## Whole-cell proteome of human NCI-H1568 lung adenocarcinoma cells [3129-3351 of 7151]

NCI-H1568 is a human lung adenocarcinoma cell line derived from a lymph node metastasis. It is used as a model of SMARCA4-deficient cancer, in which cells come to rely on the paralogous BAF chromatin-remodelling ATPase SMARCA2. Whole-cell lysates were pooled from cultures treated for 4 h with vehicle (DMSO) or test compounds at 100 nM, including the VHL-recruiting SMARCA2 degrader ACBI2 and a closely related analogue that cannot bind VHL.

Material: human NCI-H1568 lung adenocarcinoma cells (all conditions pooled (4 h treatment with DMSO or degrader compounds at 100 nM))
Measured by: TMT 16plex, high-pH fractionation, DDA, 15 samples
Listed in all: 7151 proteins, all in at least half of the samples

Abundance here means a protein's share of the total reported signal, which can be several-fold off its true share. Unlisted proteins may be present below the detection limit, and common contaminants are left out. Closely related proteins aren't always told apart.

3129. CISD2 (CDGSH iron-sulfur domain-containing protein 2) | 81 ppm
3130. NRAS (GTPase NRas) | 81 ppm
3131. WDR4 (tRNA (guanine-N(7)-)-methyltransferase non-catalytic subunit WDR4) | 81 ppm
3132. RABGGTB (Geranylgeranyl transferase type-2 subunit beta) | 80 ppm
3133. AVL9 (Late secretory pathway protein AVL9 homolog) | 80 ppm
3134. NOL9 (Polynucleotide 5'-hydroxyl-kinase NOL9) | 80 ppm
3135. DOP1B (Protein DOP1B) | 80 ppm
3136. RAB23 (Ras-related protein Rab-23) | 80 ppm
3137. SLC25A22 (Mitochondrial glutamate carrier 1) | 80 ppm
3138. SMARCD1 (SWI/SNF-related matrix-associated actin-dependent regulator of chromatin subfamily D member 1) | 80 ppm
3139. LRWD1 (Leucine-rich repeat and WD repeat-containing protein 1) | 80 ppm
3140. DNMT3A (DNA (cytosine-5)-methyltransferase 3A) | 80 ppm
3141. ZC2HC1A (Zinc finger C2HC domain-containing protein 1A) | 80 ppm
3142. PALS1 (Protein PALS1) | 80 ppm
3143. CLNS1A (Methylosome subunit pICln) | 80 ppm
3144. PRUNE1 (Exopolyphosphatase PRUNE1) | 80 ppm
3145. HPDL (4-hydroxyphenylpyruvate dioxygenase-like protein) | 80 ppm
3146. SYPL1 (Synaptophysin like 1) | 80 ppm
3147. TRIR (Telomerase RNA component interacting RNase) | 80 ppm
3148. MYO5A (Unconventional myosin-Va) | 80 ppm
3149. NSMCE3 (Non-structural maintenance of chromosomes element 3 homolog) | 80 ppm
3150. CCDC93 (Coiled-coil domain-containing protein 93) | 80 ppm
3151. INTS9 (Integrator complex subunit 9) | 80 ppm
3152. SRCAP (Helicase SRCAP) | 80 ppm
3153. CDK17 (Cyclin-dependent kinase 17) | 80 ppm
3154. TMA16 (Translation machinery-associated protein 16) | 79 ppm
3155. EPS8 (Epidermal growth factor receptor kinase substrate 8) | 79 ppm
3156. IPO13 (Importin-13) | 79 ppm
3157. STK38 (Serine/threonine-protein kinase 38) | 79 ppm
3158. SETDB1 (Histone-lysine N-methyltransferase SETDB1) | 79 ppm
3159. ATP5PB (ATP synthase peripheral stalk subunit b, mitochondrial) | 79 ppm
3160. WDFY1 (WD repeat and FYVE domain-containing protein 1) | 79 ppm
3161. IMPA1 (Inositol monophosphatase 1) | 79 ppm
3162. ATE1 (Arginyl-tRNA--protein transferase 1) | 79 ppm
3163. CD9 (CD9 antigen) | 79 ppm
3164. STRN3 (Striatin-3) | 79 ppm
3165. UBE2C (Ubiquitin-conjugating enzyme E2 C) | 79 ppm
3166. IRF2BP2 (Interferon regulatory factor 2-binding protein 2) | 79 ppm
3167. COL5A1 (Collagen alpha-1(V) chain) | 79 ppm
3168. TIMM9 (Mitochondrial import inner membrane translocase subunit Tim9) | 79 ppm
3169. UBE3C (Ubiquitin-protein ligase E3C) | 79 ppm
3170. YTHDF2 (YTH domain-containing family protein 2) | 79 ppm
3171. GET4 (Golgi to ER traffic protein 4 homolog) | 78 ppm
3172. PQBP1 (Polyglutamine-binding protein 1) | 78 ppm
3173. PSMG1 (Proteasome assembly chaperone 1) | 78 ppm
3174. LACTB (Serine beta-lactamase-like protein LACTB, mitochondrial) | 78 ppm
3175. GOLGA7 (Golgin subfamily A member 7) | 78 ppm
3176. JPT1 (Jupiter microtubule associated homolog 1) | 78 ppm
3177. CBX1 (Chromobox protein homolog 1) | 78 ppm
3178. TEX2 (Testis-expressed protein 2) | 78 ppm
3179. CDH5 (Cadherin-5) | 78 ppm
3180. ENOPH1 (Enolase-phosphatase E1) | 78 ppm
3181. TXN2 (Thioredoxin, mitochondrial) | 78 ppm
3182. SNRPD1 (Small nuclear ribonucleoprotein Sm D1) | 78 ppm
3183. NMI (N-myc-interactor) | 78 ppm
3184. TBC1D8 (TBC1 domain family member 8) | 78 ppm
3185. SEPTIN8 (Septin-8) | 78 ppm
3186. HPF1 (Histone PARylation factor 1) | 78 ppm
3187. GPATCH8 (G patch domain-containing protein 8) | 78 ppm
3188. ZPR1 (Zinc finger protein ZPR1) | 78 ppm
3189. PRORP (Mitochondrial ribonuclease P catalytic subunit) | 78 ppm
3190. MRPL13 (Large ribosomal subunit protein uL13m) | 78 ppm
3191. PRCP (Lysosomal Pro-X carboxypeptidase) | 78 ppm
3192. PGP (Glycerol-3-phosphate phosphatase) | 78 ppm
3193. ABHD10 (Palmitoyl-protein thioesterase ABHD10, mitochondrial) | 78 ppm
3194. EFR3A (Protein EFR3 homolog A) | 78 ppm
3195. PRKAB2 (5'-AMP-activated protein kinase subunit beta-2) | 78 ppm
3196. OSTF1 (Osteoclast-stimulating factor 1) | 78 ppm
3197. TOR1A (Torsin-1A) | 78 ppm
3198. MBD2 (Methyl-CpG-binding domain protein 2) | 78 ppm
3199. TRIM47 (E3 ubiquitin-protein ligase TRIM47) | 78 ppm
3200. RFX1 (MHC class II regulatory factor RFX1) | 78 ppm
3201. TFAP2A (Transcription factor AP-2-alpha) | 78 ppm
3202. ATP5MJ (ATP synthase F(0) complex subunit j, mitochondrial) | 78 ppm
3203. TTC7A (Tetratricopeptide repeat protein 7A) | 78 ppm
3204. GBP1 (Guanylate-binding protein 1) | 77 ppm
3205. SLC35B2 (Adenosine 3'-phospho 5'-phosphosulfate transporter 1) | 77 ppm
3206. ESRP1 (Epithelial splicing regulatory protein 1) | 77 ppm
3207. TIGAR (Fructose-2,6-bisphosphatase TIGAR) | 77 ppm
3208. GRK2 (Beta-adrenergic receptor kinase 1) | 77 ppm
3209. MYPN (Myopalladin) | 77 ppm
3210. CHMP2A (Charged multivesicular body protein 2a) | 77 ppm
3211. GTF3C2 (General transcription factor 3C polypeptide 2) | 77 ppm
3212. ELL (RNA polymerase II elongation factor ELL) | 77 ppm
3213. VWA1 (von Willebrand factor A domain-containing protein 1) | 77 ppm
3214. POLR2C (DNA-directed RNA polymerase II subunit RPB3) | 77 ppm
3215. SLC44A1 (Choline transporter-like protein 1) | 77 ppm
3216. AFF4 (AF4/FMR2 family member 4) | 77 ppm
3217. LAMP2 (Lysosome-associated membrane glycoprotein 2) | 77 ppm
3218. POLR3C (DNA-directed RNA polymerase III subunit RPC3) | 77 ppm
3219. MTIF2 (Translation initiation factor IF-2, mitochondrial) | 77 ppm
3220. TPD52L1 (Tumor protein D53) | 77 ppm
3221. TJP3 (Tight junction protein ZO-3) | 77 ppm
3222. GALNT7 (N-acetylgalactosaminyltransferase 7) | 77 ppm
3223. NDUFA4 (Cytochrome c oxidase subunit NDUFA4) | 77 ppm
3224. NDUFA11 (NADH dehydrogenase [ubiquinone] 1 alpha subcomplex subunit 11) | 77 ppm
3225. TRIM4 (E3 ubiquitin-protein ligase TRIM4) | 77 ppm
3226. ANKS1A (Ankyrin repeat and SAM domain-containing protein 1A) | 77 ppm
3227. RAB31 (Ras-related protein Rab-31) | 77 ppm
3228. AKR7A2 (Aflatoxin B1 aldehyde reductase member 2) | 77 ppm
3229. AP3S1 (AP-3 complex subunit sigma-1) | 77 ppm
3230. DCPS (m7GpppX diphosphatase) | 77 ppm
3231. ABCG2 (Broad substrate specificity ATP-binding cassette transporter ABCG2) | 77 ppm
3232. TSC22D1 (TSC22 domain family protein 1) | 77 ppm
3233. ARMCX3 (Armadillo repeat-containing X-linked protein 3) | 76 ppm
3234. UBE2Z (Ubiquitin-conjugating enzyme E2 Z) | 76 ppm
3235. POLR2G (DNA-directed RNA polymerase II subunit RPB7) | 76 ppm
3236. FAM177A1 (Protein FAM177A1) | 76 ppm
3237. TEX264 (Testis-expressed protein 264) | 76 ppm
3238. RTKN (Rhotekin) | 76 ppm
3239. ATP5MG (ATP synthase F(0) complex subunit g, mitochondrial) | 76 ppm
3240. SLAIN2 (SLAIN motif-containing protein 2) | 76 ppm
3241. KHNYN (Protein KHNYN) | 76 ppm
3242. WEE1 (Wee1-like protein kinase) | 76 ppm
3243. YAP1 (Transcriptional coactivator YAP1) | 76 ppm
3244. CDC123 (Translation initiation factor eIF2 assembly protein) | 76 ppm
3245. TOMM22 (Mitochondrial import receptor subunit TOM22 homolog) | 76 ppm
3246. DPP8 (Dipeptidyl peptidase 8) | 76 ppm
3247. YY1 (Transcriptional repressor protein YY1) | 76 ppm
3248. MADD (MAP kinase-activating death domain protein) | 76 ppm
3249. ARMC1 (Armadillo repeat-containing protein 1) | 76 ppm
3250. SYNJ2 (Synaptojanin-2) | 76 ppm
3251. SNX4 (Sorting nexin-4) | 76 ppm
3252. CHML (Rab proteins geranylgeranyltransferase component A 2) | 76 ppm
3253. AAK1 (AP2-associated protein kinase 1) | 76 ppm
3254. CAMK2D (Calcium/calmodulin-dependent protein kinase type II subunit delta) | 76 ppm
3255. MAPKAPK5 (MAP kinase-activated protein kinase 5) | 76 ppm
3256. RMND1 (Required for meiotic nuclear division protein 1 homolog) | 76 ppm
3257. MIPEP (Mitochondrial intermediate peptidase) | 76 ppm
3258. ITGB5 (Integrin beta-5) | 76 ppm
3259. LANCL1 (Glutathione S-transferase LANCL1) | 75 ppm
3260. NCAPD3 (Condensin-2 complex subunit D3) | 75 ppm
3261. IFIT5 (Interferon-induced protein with tetratricopeptide repeats 5) | 75 ppm
3262. SRSF10 (Serine/arginine-rich splicing factor 10) | 75 ppm
3263. INCENP (Inner centromere protein) | 75 ppm
3264. DYRK1A (Dual specificity tyrosine-phosphorylation-regulated kinase 1A) | 75 ppm
3265. GGA1 (ADP-ribosylation factor-binding protein GGA1) | 75 ppm
3266. GNL3L (Guanine nucleotide-binding protein-like 3-like protein) | 75 ppm
3267. MRTFB (Myocardin-related transcription factor B) | 75 ppm
3268. MFF (Mitochondrial fission factor) | 75 ppm
3269. EIF1AD (Probable RNA-binding protein EIF1AD) | 75 ppm
3270. SOS1 (Son of sevenless homolog 1) | 75 ppm
3271. ATG4B (Cysteine protease ATG4B) | 75 ppm
3272. INTS10 (Integrator complex subunit 10) | 75 ppm
3273. DNAJC1 (DnaJ homolog subfamily C member 1) | 75 ppm
3274. RAB4A (Ras-related protein Rab-4A) | 75 ppm
3275. USP16 (Ubiquitin carboxyl-terminal hydrolase 16) | 75 ppm
3276. PPIC (Peptidyl-prolyl cis-trans isomerase C) | 75 ppm
3277. DPH5 (Diphthine methyl ester synthase) | 75 ppm
3278. FAH (Fumarylacetoacetase) | 75 ppm
3279. MSLN (Mesothelin) | 75 ppm
3280. MRPL3 (Large ribosomal subunit protein uL3m) | 75 ppm
3281. TENT4B (Terminal nucleotidyltransferase 4B) | 75 ppm
3282. CHTF18 (Chromosome transmission fidelity protein 18 homolog) | 75 ppm
3283. XPC (DNA repair protein complementing XP-C cells) | 75 ppm
3284. MTHFS (5-formyltetrahydrofolate cyclo-ligase) | 75 ppm
3285. PFDN4 (Prefoldin subunit 4) | 74 ppm
3286. NUP62 (Nuclear pore glycoprotein p62) | 74 ppm
3287. PAFAH1B2 (Platelet-activating factor acetylhydrolase IB subunit alpha2) | 74 ppm
3288. PGRMC1 (Membrane-associated progesterone receptor component 1) | 74 ppm
3289. ACTR8 (Actin-related protein 8) | 74 ppm
3290. RABL6 (Rab-like protein 6) | 74 ppm
3291. CPPED1 (Serine/threonine-protein phosphatase CPPED1) | 74 ppm
3292. ERGIC1 (Endoplasmic reticulum-Golgi intermediate compartment protein 1) | 74 ppm
3293. SPRYD4 (SPRY domain-containing protein 4) | 74 ppm
3294. BRAT1 (Integrator complex assembly factor BRAT1) | 74 ppm
3295. FBLIM1 (Filamin-binding LIM protein 1) | 74 ppm
3296. MAP2K7 (Dual specificity mitogen-activated protein kinase kinase 7) | 74 ppm
3297. DUSP3 (Dual specificity protein phosphatase 3) | 74 ppm
3298. SLC25A15 (Mitochondrial ornithine transporter 1) | 74 ppm
3299. DERA (Deoxyribose-phosphate aldolase) | 74 ppm
3300. ALDH16A1 (Aldehyde dehydrogenase family 16 member A1) | 74 ppm
3301. RPS23 (Small ribosomal subunit protein uS12) | 74 ppm
3302. PNO1 (RNA-binding protein PNO1) | 74 ppm
3303. AKAP1 (A-kinase anchor protein 1, mitochondrial) | 74 ppm
3304. DLGAP5 (Disks large-associated protein 5) | 74 ppm
3305. ERI1 (3'-5' exoribonuclease 1) | 74 ppm
3306. MST1R (Macrophage-stimulating protein receptor) | 74 ppm
3307. IAH1 (Isoamyl acetate-hydrolyzing esterase 1 homolog) | 74 ppm
3308. LMAN2L (VIP36-like protein) | 74 ppm
3309. PRIM2 (DNA primase large subunit) | 74 ppm
3310. RAB9A (Ras-related protein Rab-9A) | 73 ppm
3311. PTPRK (Receptor-type tyrosine-protein phosphatase kappa) | 73 ppm
3312. S100A8 (Protein S100-A8) | 73 ppm
3313. NLE1 (Notchless protein homolog 1) | 73 ppm
3314. MRPL11 (Large ribosomal subunit protein uL11m) | 73 ppm
3315. KPNA6 (Importin subunit alpha-7) | 73 ppm
3316. DUS3L (tRNA-dihydrouridine(47) synthase [NAD(P)(+)]-like) | 73 ppm
3317. PCDH7 (Protocadherin-7) | 73 ppm
3318. PIR (Pirin) | 73 ppm
3319. GRAMD1B (Protein Aster-B) | 73 ppm
3320. NDUFS5 (NADH dehydrogenase [ubiquinone] iron-sulfur protein 5) | 73 ppm
3321. MVK (Mevalonate kinase) | 73 ppm
3322. RRAGA/RRAGB (Ras-related GTP-binding protein A) | 73 ppm
3323. AKAP17A (A-kinase anchor protein 17A) | 73 ppm
3324. NAXD (ATP-dependent (S)-NAD(P)H-hydrate dehydratase) | 73 ppm
3325. PGGT1B (Geranylgeranyl transferase type-1 subunit beta) | 73 ppm
3326. RALA (Ras-related protein Ral-A) | 73 ppm
3327. KDM4A (Lysine-specific demethylase 4A) | 73 ppm
3328. PTS (6-pyruvoyl tetrahydrobiopterin synthase) | 73 ppm
3329. DUSP23 (Dual specificity protein phosphatase 23) | 73 ppm
3330. WWC1 (Protein KIBRA) | 73 ppm
3331. LSM4 (U6 snRNA-associated Sm-like protein LSm4) | 73 ppm
3332. LZIC (Protein LZIC) | 73 ppm
3333. NPEPL1 (Probable aminopeptidase NPEPL1) | 73 ppm
3334. FAM83F (Protein FAM83F) | 73 ppm
3335. NEK7 (Serine/threonine-protein kinase Nek7) | 73 ppm
3336. TMEM263 (Transmembrane protein 263) | 73 ppm
3337. TAP1 (Antigen peptide transporter 1) | 73 ppm
3338. TOR1B (Torsin-1B) | 73 ppm
3339. ERCC6L (DNA excision repair protein ERCC-6-like) | 73 ppm
3340. DAAM1 (Disheveled-associated activator of morphogenesis 1) | 73 ppm
3341. SRSF4 (Serine/arginine-rich splicing factor 4) | 73 ppm
3342. IKBIP (Inhibitor of nuclear factor kappa-B kinase-interacting protein) | 72 ppm
3343. MED8 (Mediator of RNA polymerase II transcription subunit 8) | 72 ppm
3344. CTSA (Lysosomal protective protein) | 72 ppm
3345. S100A9 (Protein S100-A9) | 72 ppm
3346. TPMT (Thiopurine S-methyltransferase) | 72 ppm
3347. ERBB3 (Receptor tyrosine-protein kinase erbB-3) | 72 ppm
3348. ERGIC2 (Endoplasmic reticulum-Golgi intermediate compartment protein 2) | 72 ppm
3349. SGPP1 (Sphingosine-1-phosphate phosphatase 1) | 72 ppm
3350. GAB1 (GRB2-associated-binding protein 1) | 72 ppm
3351. ATG9A (Autophagy-related protein 9A) | 72 ppm